Rattus norvegicus C1h11orf58, Small acidic protein

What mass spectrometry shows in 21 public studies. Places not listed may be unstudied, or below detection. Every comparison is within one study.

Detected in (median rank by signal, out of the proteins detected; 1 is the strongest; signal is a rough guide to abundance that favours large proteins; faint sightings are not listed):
cultured neuronal cells	no. 1200 of 6300 (1 study)
submandibular gland	no. 1100 of 4700 (1 study)
INS-1 cells	no. 1300 of 5000 (1 study)
cardiomyocytes	no. 1200 of 4000 (1 study)
bone marrow mesenchymal stromal cells	no. 2200 of 7300 (1 study)
brain	no. 2200 of 6100 (2 studies, 2000 to 2400)
INS-1E cells	no. 2400 of 6300 (2 studies, 1500 to 3300)
cortical neurons	no. 2100 of 4700 (1 study)
RCS cells	no. 1800 of 3400 (1 study)
kidney	no. 3000 of 7600 (2 studies, 1700 to 4300)
PC12 cells	no. 2200 of 3900 (1 study)
hippocampus	no. 3000 of 6400 (4 studies, 1700 to 5600)
kidney tubules	no. 3100 of 5900 (1 study)
frontal cortex	no. 3200 of 4800 (1 study)
glomerulus	no. 3600 of 6200 (1 study)
liver	no. 3600 of 5600 (2 studies, 2800 to 4400)

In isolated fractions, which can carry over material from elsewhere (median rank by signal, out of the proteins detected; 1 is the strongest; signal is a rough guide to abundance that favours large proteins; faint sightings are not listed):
INS-1E cells, cytoplasm	no. 980 of 6800 (1 study)

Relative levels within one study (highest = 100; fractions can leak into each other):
fractions of INS-1E cells: cytoplasm 100, whole 17, membranes 1, nucleus 1

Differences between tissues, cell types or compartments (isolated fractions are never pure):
femoral bone tissue of rats; defect callus with scaffold vs contralateral bone, diabetic rats, 21 days: 2.2x higher (n=4)
Rattus norvegicus INS-1E cells; cytoplasm vs total lysate: 4.7x higher (n=3)
Rattus norvegicus INS-1E cells; membrane fraction vs total lysate: 17x lower (n=3)
Rattus norvegicus INS-1E cells; nucleus vs total lysate: 28x lower (n=3)